**ox (Cytochrome b-c1 complex subunit 9) in Drosophila melanogaster**

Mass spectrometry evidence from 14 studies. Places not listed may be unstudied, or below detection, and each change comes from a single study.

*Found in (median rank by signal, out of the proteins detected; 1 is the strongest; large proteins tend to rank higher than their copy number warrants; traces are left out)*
• whole body	rank 220 of 3100 (3 studies, 90 to 840)
• flight muscle	rank 470 of 2200 (1 study)
• head	rank 750 of 5300 (3 studies, 160 to 2800)
• midgut	rank 1100 of 2400 (1 study)
• prepupa	rank 2300 of 6900 (1 study)
• testis	rank 3100 of 5700 (1 study)

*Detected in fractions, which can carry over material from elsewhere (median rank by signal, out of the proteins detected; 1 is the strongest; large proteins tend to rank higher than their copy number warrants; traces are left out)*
• L2-4 cells, final pellet	rank 150 of 3300 (1 study)
• L2-4 cells, membranes	rank 200 of 3900 (1 study)
• L2-4 cells, cytoplasm	rank 420 of 3300 (1 study)
• L2-4 cells, soluble nuclear extract	rank 540 of 3800 (1 study)
• embryo, nucleus	rank 730 of 3600 (1 study)
• L2-4 cells, chromatin	rank 740 of 3400 (1 study)

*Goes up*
• Fl(2)d knockdown vs lacZ control knockdown — Drosophila S2R+ cells — quantified only in Fl(2)d knockdown (n=4)
• Acetobacter recolonization vs germ-free — whole Drosophila melanogaster flies — 1.8-fold (n=3)

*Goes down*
• P. entomophila infection (16 h) vs uninfected — dissected guts of adult female Drosophila melanogaster — 1.8-fold (n=5)
• germ-free vs conventionally reared — whole Drosophila melanogaster flies — 2.9-fold (n=3)

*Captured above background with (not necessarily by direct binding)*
• Golgi Mgat2-TurboID vs cytosolic V5-TurboID labeling — NeutrAvidin pull-downs of biotinylated proteins from fat body of Drosophila melanogaster larvae 0 h after wing imaginal disc ablation — 2.4-fold (n=3)
• ER BirA*G3-ER vs cytosolic V5-TurboID labeling — NeutrAvidin pull-downs of biotinylated proteins from fat body of Drosophila melanogaster larvae 0 h after wing imaginal disc ablation — 2.3-fold (n=3)